unc-64, Syntaxin-1A homolog, Caenorhabditis elegans [O16000]

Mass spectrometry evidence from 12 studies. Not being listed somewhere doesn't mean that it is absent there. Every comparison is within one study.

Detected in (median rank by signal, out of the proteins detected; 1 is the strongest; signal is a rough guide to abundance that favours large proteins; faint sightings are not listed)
L4 larva: no. 2800 of 6000 (1 study)
young adult: no. 2700 of 5200 (2 studies, 2400 to 3100)
whole organism: no. 2600 of 4500 (3 studies, 1900 to 2600)
whole animal: no. 3200 of 6000 (1 study)
whole body: no. 3100 of 5300 (3 studies, 2600 to 4200)

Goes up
day 15 vs day 1 of adulthood, wild type, in whole adult C. elegans worms: 1.9-fold (n=4)
adult day 12 vs adult day 2, both control RNAi, in whole adult Caenorhabditis elegans worms fed E. coli HT115: 2.9-fold (n=5)

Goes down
added Sip1 vs no added chaperone, in insoluble fraction of lysate from non-synchronized hsp-17 deletion Caenorhabditis elegans heated at 37 °C: 1.5-fold (n=4)